Title: Sus scrofa aminoacyl tRNA synthase complex-interacting multifunctional protein 1 isoform X1 (XP_020955928.1)

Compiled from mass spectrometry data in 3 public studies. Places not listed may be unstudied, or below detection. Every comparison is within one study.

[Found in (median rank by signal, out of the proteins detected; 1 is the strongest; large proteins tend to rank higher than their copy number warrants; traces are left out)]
• muscle satellite cells — no. 400 of 2700 (1 study)
• skeletal muscle — no. 750 of 1800 (2 studies, 590 to 920)
• heart — no. 830 of 1700 (1 study)
• skeletal muscle (thigh) — no. 880 of 1700 (1 study)
• skeletal muscle (upper arm) — no. 880 of 1600 (1 study)